**Rattus norvegicus Elp4, Elongator complex protein 4**

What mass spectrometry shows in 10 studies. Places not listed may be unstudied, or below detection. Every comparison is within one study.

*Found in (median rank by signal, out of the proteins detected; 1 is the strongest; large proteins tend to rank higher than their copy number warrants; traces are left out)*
  nucleus accumbens — #1300 of 5900 (2 studies, 460 to 2200)
  trigeminal ganglion — #2700 of 4800 (1 study)
  NR8383 cells — #3600 of 6000 (1 study)
  heart — #3800 of 6500 (2 studies, 3300 to 4300)
  primitive heart tube — #4100 of 7100 (1 study)
  INS-1E cells — #5000 of 10000 (1 study)
  heart primordium — #4300 of 7200 (1 study)
  frontal cortex — #4200 of 6700 (1 study)
  neurointermediate lobe of pituitary — #4600 of 7000 (1 study)

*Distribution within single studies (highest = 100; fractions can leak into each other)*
  fractions of INS-1E cells: cytoplasm 100, whole 30, membranes 9, nucleus 5

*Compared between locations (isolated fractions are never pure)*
  cytoplasm vs total lysate — Rattus norvegicus INS-1E cells — 2.2-fold higher (n=3)
  membrane fraction vs total lysate — Rattus norvegicus INS-1E cells — 3.7-fold lower (n=3)
  nucleus vs total lysate — Rattus norvegicus INS-1E cells — 6.4-fold lower (n=3)